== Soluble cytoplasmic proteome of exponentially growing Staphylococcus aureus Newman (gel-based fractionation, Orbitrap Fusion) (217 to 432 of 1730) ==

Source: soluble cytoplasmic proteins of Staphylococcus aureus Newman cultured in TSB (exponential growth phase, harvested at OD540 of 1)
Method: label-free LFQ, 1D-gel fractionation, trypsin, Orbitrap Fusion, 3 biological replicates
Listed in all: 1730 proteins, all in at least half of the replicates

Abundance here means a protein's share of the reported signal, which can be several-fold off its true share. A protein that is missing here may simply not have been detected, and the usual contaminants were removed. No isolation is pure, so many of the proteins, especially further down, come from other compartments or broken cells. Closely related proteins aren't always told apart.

F0F1 ATP synthase subunit gamma (gi|151222220): 0.1%; hypothetical protein NWMN_1476 (gi|151221688): 0.1%; methicillin resistance expression factor FemB (gi|151221499): 0.1%; isocitrate dehydrogenase (gi|151221799): 0.1%; translation initiation factor IF-3 (gi|151221786): 0.1%; phosphoribosylaminoimidazole carboxylase catalytic subunit (gi|151221145): 0.1%; methicillin resistance protein FemA (gi|151221498): 0.099%; phosphodiesterase (gi|151221407): 0.097%; tRNA (uracil-5-)-methyltransferase Gid (gi|151221373): 0.097%; UDP-N-acetylglucosamine 1-carboxyvinyltransferase (gi|151222216): 0.095%; sucrose-6-phosphate hydrolase (gi|151222160): 0.094%; DNA ligase, NAD-dependent (gi|151222054): 0.093%; citrate synthase (gi|151221800): 0.093%; transcription antitermination protein (gi|151220710): 0.092%; glucokinase (gi|151221663): 0.091%; nicotinate phosphoribosyltransferase (gi|151222063): 0.091%; F0F1 ATP synthase subunit delta (gi|151222222): 0.091%; 50S ribosomal protein L27 (gi|151221759): 0.091%; phosphopentomutase (gi|151220295): 0.091%; DNA gyrase B subunit (gi|151220216): 0.091%.
sigma factor sigB regulation protein (gi|151222185): 0.09%; glycine dehydrogenase subunit 2 (gi|151221651): 0.09%; hypothetical protein NWMN_2048 (gi|151222260): 0.089%; aldo/keto reductase family protein (gi|151220884): 0.088%; hypothetical protein NWMN_0948 (gi|151221160): 0.088%; 1-pyrroline-5-carboxylate dehydrogenase (gi|151222666): 0.087%; lipoyl synthase (gi|151221008): 0.086%; 30S ribosomal protein S16 (gi|151221360): 0.086%; peptide chain release factor 1 (gi|151222234): 0.084%; aerobic glycerol-3-phosphate dehydrogenase (gi|151221421): 0.084%; S-adenosylmethionine synthetase (gi|151221892): 0.083%; peptide deformylase (gi|151221169): 0.082%; ATP-dependent metalloprotease FtsH (gi|151220685): 0.082%; HPr kinase/phosphorylase (gi|151220940): 0.081%; L-lactate dehydrogenase 2 (gi|151222711): 0.08%; formate dehydrogenase-like protein (gi|151222422): 0.08%; phage cI-like repressor (gi|151222133): 0.08%; azoreductase (gi|229577671): 0.079%; GTP-binding protein EngA (gi|151221596): 0.078%; 50S ribosomal protein L3 (gi|151222364): 0.078%.
Hsp33-like chaperonin (gi|151220686): 0.078%; mannitol-1-phosphate 5-dehydrogenase (gi|151222272): 0.077%; adenylate kinase (gi|151222343): 0.077%; hypothetical protein NWMN_1631 (gi|151221843): 0.077%; DNA-binding protein HU (gi|151221594): 0.076%; hypothetical protein NWMN_2585 (gi|151222797): 0.074%; guanylate kinase (gi|151221332): 0.074%; DNA topoisomerase IV subunit A (gi|151221480): 0.073%; hydrolase (gi|151222692): 0.072%; hypothetical protein NWMN_0685 (gi|151220897): 0.072%; glutamine amidotransferase subunit PdxT (gi|151220694): 0.071%; D-lactate dehydrogenase (gi|151222634): 0.071%; ATP-dependent protease ATP-binding subunit HslU (gi|151221376): 0.071%; methionyl-tRNA formyltransferase (gi|151221338): 0.071%; ATP-dependent Clp protease, ATP-binding subunit ClpB (gi|151221057): 0.071%; hypothetical protein NWMN_0686 (gi|151220898): 0.07%; hydrolase (gi|151221012): 0.07%; hypothetical protein NWMN_0947 (gi|151221159): 0.07%; D-alanyl-alanine synthetase A (gi|151222199): 0.069%; 50S ribosomal protein L31 type B (gi|151222236): 0.069%.
RNA polymerase sigma factor RpoD (gi|151221676): 0.069%; dihydrodipicolinate synthase (gi|151221518): 0.069%; glycerol kinase (gi|151221420): 0.069%; hypothetical protein NWMN_1187 (gi|151221399): 0.069%; NAD-specific glutamate dehydrogenase (gi|151221040): 0.068%; hypothetical protein NWMN_0972 (gi|151221184): 0.068%; ornithine--oxo-acid transaminase (gi|151221039): 0.068%; haloacid dehalogenase-like hydrolase (gi|151222266): 0.067%; metal-dependent hydrolase (gi|151221813): 0.067%; diaminopimelate decarboxylase (gi|151221523): 0.066%; 50S ribosomal protein L7/L12 (gi|151220714): 0.066%; UDP-N-acetylmuramate--L-alanine ligase (gi|151221845): 0.065%; immunodominant antigen A (gi|151222681): 0.065%; D-isomer specific 2-hydroxyacid dehydrogenase family protein (gi|151222417): 0.065%; bacterioferritin comigratory protein (gi|151221967): 0.065%; D-alanine--poly(phosphoribitol) ligase subunit 2 (gi|151221017): 0.064%; pur operon repressor (gi|151220671): 0.063%; tryptophanyl-tRNA synthetase (gi|151221078): 0.063%; zinc-containing alcohol dehydrogenase superfamily protein (gi|151222484): 0.062%; (dimethylallyl)adenosine tRNA methylthiotransferase (gi|151221413): 0.062%.
peptidase T (gi|151220924): 0.061%; aspartate carbamoyltransferase catalytic subunit (gi|151221323): 0.061%; 50S ribosomal protein L24 (gi|151222353): 0.061%; phosphotransferase system glucose-specific IIA component (gi|151221545): 0.06%; hypothetical protein NWMN_1317 (gi|151221529): 0.06%; hypothetical protein NWMN_1119 (gi|151221331): 0.06%; GTP-binding protein LepA (gi|151221699): 0.06%; hypothetical protein NWMN_1645 (gi|151221857): 0.059%; 30S ribosomal protein S6 (gi|151220569): 0.059%; pseudouridylate synthase (gi|151221320): 0.059%; acetolactate synthase (gi|151222323): 0.059%; cysteine desulfurase SufS subfamily protein (gi|151220999): 0.058%; UDP-N-acetylmuramyl tripeptide synthetase (gi|151222042): 0.058%; delta-aminolevulinic acid dehydratase (gi|151221774): 0.056%; phenylalanyl-tRNA synthetase subunit alpha (gi|151221261): 0.056%; pyridine nucleotide-disulfide oxidoreductase (gi|151221600): 0.056%; indole-3-pyruvate decarboxylase (gi|151220344): 0.056%; acetyl-CoA carboxylase subunit beta (gi|151221807): 0.056%; succinate dehydrogenase flavoprotein subunit (gi|151221273): 0.055%; D-3-phosphoglycerate dehydrogenase (gi|151221829): 0.055%.
NAD(P)H-flavin oxidoreductase (gi|151222633): 0.054%; glycine cleavage system aminomethyltransferase T (gi|151221653): 0.054%; UDP-N-acetylmuramoyl-tripeptide-D-alanyl-D- alanine ligase (gi|151222198): 0.054%; 50S ribosomal protein L14 (gi|151222354): 0.053%; elongation factor P (gi|151221645): 0.053%; hypothetical protein NWMN_0533 (gi|151220745): 0.053%; septation ring formation regulator EzrA (gi|151221823): 0.053%; hypothetical protein NWMN_0494 (gi|151220706): 0.053%; thioredoxin (gi|151221269): 0.052%; glycosyl transferase, group 1 family protein (gi|151221118): 0.052%; undecaprenyldiphospho-muramoylpentapeptide beta-N- acetylglucosaminyltransferase (gi|151221542): 0.052%; DNA repair protein RecN (gi|151221637): 0.052%; putative GTP cyclohydrolase (gi|151220741): 0.051%; competence/damage-inducible protein (gi|151221405): 0.051%; hypothetical protein NWMN_2386 (gi|151222598): 0.051%; 30S ribosomal protein S20 (gi|151221700): 0.051%; acetyl-CoA acetyltransferase (gi|151220558): 0.051%; hypothetical protein NWMN_1479 (gi|151221691): 0.051%; ATP-dependent DNA helicase (gi|151222055): 0.051%; aldehyde dehydrogenase-like protein (gi|151220325): 0.05%.
oligoendopeptidase F (gi|151221507): 0.05%; 30S ribosomal protein S19 (gi|151222360): 0.05%; hypothetical protein NWMN_1354 (gi|151221566): 0.05%; response regulator protein (gi|151220229): 0.05%; 2-oxoisovalerate dehydrogenase, E1 component, alpha subunit (gi|151221635): 0.049%; hypothetical protein NWMN_2348 (gi|151222560): 0.049%; 50S ribosomal protein L30 (gi|151222346): 0.049%; UDP-N-acetylmuramoylalanyl-D-glutamate--L-lysine ligase (gi|151221100): 0.049%; thymidylate synthase (gi|151221550): 0.048%; hypothetical protein NWMN_1336 (gi|151221548): 0.048%; ribosomal large subunit pseudouridine synthase B (gi|151221613): 0.048%; amidohydrolase family protein (gi|151222691): 0.048%; uridine kinase (gi|151221724): 0.048%; endonuclease IV (gi|151221672): 0.047%; isochorismatase family protein (gi|151222068): 0.047%; tRNA pseudouridine synthase B (gi|151221392): 0.047%; cytosol aminopeptidase (gi|151221024): 0.047%; hypothetical protein NWMN_1087 (gi|151221299): 0.047%; histidyl-tRNA synthetase (gi|151221745): 0.047%; ATP-dependent RNA helicase DEAD/DEAH box family protein (gi|151221673): 0.047%.
sigma 54 modulation protein (gi|151220933): 0.047%; ATP-binding Mrp/Nbp35 family protein (gi|151222279): 0.047%; ABC transporter ATP-binding protein (gi|151222079): 0.047%; type I restriction-modification system, methyltransferase subunit (gi|151220610): 0.046%; transcription termination factor Rho (gi|151222237): 0.046%; hypothetical protein NWMN_1197 (gi|151221409): 0.046%; penicillin binding protein 2 (gi|151221573): 0.046%; molybdopterin biosynthesis protein MoeA (gi|151222385): 0.045%; phosphopantetheine adenylyltransferase (gi|151221200): 0.045%; signal recognition particle-docking protein FtsY (gi|151221357): 0.045%; hypothetical protein NWMN_2371 (gi|151222583): 0.045%; phosphopantothenoylcysteine decarboxylase (gi|151221333): 0.045%; hydrolase, haloacid dehalogenase-like protein (gi|151220733): 0.045%; 2-oxoisovalerate dehydrogenase, E1 component, beta subunit (gi|151221634): 0.045%; heat shock protein GrpE (gi|151221696): 0.045%; DNA topoisomerase III (gi|151222368): 0.045%; hypothetical protein NWMN_0632 (gi|151220844): 0.045%; hypothetical protein NWMN_1127 (gi|151221339): 0.045%; universal stress protein family protein (gi|151221812): 0.045%; chromosome segregation SMC protein (gi|151221356): 0.044%.
RNA pseudouridylate synthase (gi|151221954): 0.044%; hypothetical protein NWMN_1351 (gi|151221563): 0.044%; carbamoyl phosphate synthase small subunit (gi|151221325): 0.044%; tRNA uridine 5-carboxymethylaminomethyl modification enzyme GidA (gi|151222823): 0.044%; DNA topoisomerase I (gi|151221372): 0.044%; glutamyl-aminopeptidase (gi|151221850): 0.043%; hypothetical protein NWMN_0737 (gi|151220949): 0.043%; secretory antigen precursor SsaA (gi|151222411): 0.043%; hypothetical protein NWMN_1102 (gi|151221314): 0.043%; proline dipeptidase-like protein (gi|151221814): 0.042%; N-acetylglucosamine-6-phosphate deacetylase (gi|151220882): 0.042%; porphobilinogen deaminase (gi|151221776): 0.042%; DNA topoisomerase IV subunit B (gi|151221479): 0.042%; MarR family regulatory protein (gi|151220867): 0.042%; hypothetical protein NWMN_2045 (gi|151222257): 0.042%; staphylococcal accessory gene regulator A (gi|151222158): 0.042%; UDP-N-acetylmuramoyl-L-alanyl-D-glutamate synthetase (gi|151221305): 0.041%; hypothetical protein NWMN_2088 (gi|151222300): 0.041%; hypothetical protein NWMN_0842 (gi|151221054): 0.041%; phosphoenolpyruvate carboxykinase (gi|151221893): 0.041%.
phage cI-like repressor (gi|151221206): 0.041%; 2-oxoglutarate dehydrogenase E1 component (gi|151221538): 0.04%; fumarate hydratase (gi|151221955): 0.04%; hypothetical protein NWMN_1135 (gi|151221347): 0.04%; polysaccharide biosynthesis protein CapD (gi|151220727): 0.04%; hypothetical protein NWMN_2091 (gi|151222303): 0.04%; tRNA-specific 2-thiouridylase MnmA (gi|151221735): 0.039%; glycine dehydrogenase subunit 1 (gi|151221652): 0.039%; excinuclease ABC subunit A (gi|151220939): 0.039%; anti-sigma B factor antagonist (gi|151222184): 0.039%; bifunctional pyrimidine regulatory protein PyrR uracil phosphoribosyltransferase (gi|151221321): 0.039%; DNA-binding response regulator SrrA (gi|151221612): 0.038%; DNA-binding response regulator VraR (gi|151222034): 0.038%; alanine racemase (gi|151222187): 0.038%; phosphate starvation-induced protein, PhoH-like protein (gi|151221686): 0.038%; 50S ribosomal protein L18 (gi|151222348): 0.038%; putative glycerol-3-phosphate acyltransferase PlsX (gi|151221351): 0.038%; flavohemoprotein (gi|151220387): 0.038%; hypothetical protein NWMN_1324 (gi|151221536): 0.038%; glutamate racemase (gi|151221275): 0.038%.
FtsK/SpoIIIE (DNA translocase stage III) family protein (gi|151221846): 0.037%; ribosomal RNA large subunit methyltransferase N (gi|151221340): 0.037%; ribonuclease R (gi|151220961): 0.037%; pantoate--beta-alanine ligase (gi|151222707): 0.037%; S-adenosyl-methyltransferase MraW (gi|151221301): 0.037%; hypothetical protein NWMN_1621 (gi|151221833): 0.037%; single-strand DNA-binding family protein (gi|151220570): 0.037%; choline dehydrogenase (gi|151222721): 0.037%; hypothetical protein NWMN_0470 (gi|151220682): 0.036%; phage repressor (gi|151222024): 0.036%; signal peptidase IB (gi|151221048): 0.036%; DNA mismatch repair protein MutS (gi|151221416): 0.036%; chromosomal replication initiation protein (gi|151220213): 0.036%; 3-5 exoribonuclease YhaM (gi|151221946): 0.036%; peptidyl-prolyl cis/trans-isomerase (gi|151221945): 0.036%; oxidoreductase (gi|151221890): 0.036%.